Title: RLTPR (CARMIL2) interactome in mouse CD4+ T cells after 2 min of pervanadate

Pervanadate blocks protein tyrosine phosphatases, so adding it to T cells causes a rapid, broad rise in tyrosine phosphorylation that mimics strong receptor signalling. One-Strep-tagged RLTPR (CARMIL2), a scaffold needed for CD28 costimulation, was purified with Strep-Tactin from expanded mouse CD4+ T cells after 2 min of pervanadate. Untagged wild-type CD4+ T cells treated identically serve as the background control.

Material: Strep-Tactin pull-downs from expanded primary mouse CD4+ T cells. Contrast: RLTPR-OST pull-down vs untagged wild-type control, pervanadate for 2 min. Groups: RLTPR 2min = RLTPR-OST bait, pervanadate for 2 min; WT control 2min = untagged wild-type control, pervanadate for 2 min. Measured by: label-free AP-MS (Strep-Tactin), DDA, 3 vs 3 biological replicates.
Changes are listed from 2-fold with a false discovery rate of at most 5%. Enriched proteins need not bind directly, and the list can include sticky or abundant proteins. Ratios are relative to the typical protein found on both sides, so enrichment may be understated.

Of 785 proteins tested, 6 were enriched.

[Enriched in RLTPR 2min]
Card11 [Q8CIS0]: 340-fold; Carmil2 [Q3V3V9]: 130-fold; Usp9x [P70398]: 96-fold; Ankhd1 [E9Q1M6]: 84-fold; Gmip [Q6PGG2]: 14-fold; Sh2d3c [Q9QZS8]: 6.3-fold.

CARD11 is the most enriched partner, followed by the bait itself. The deubiquitinase USP9X, the ankyrin-repeat protein ANKHD1, the Rho GAP GMIP and the adaptor SH2D3C also co-purify.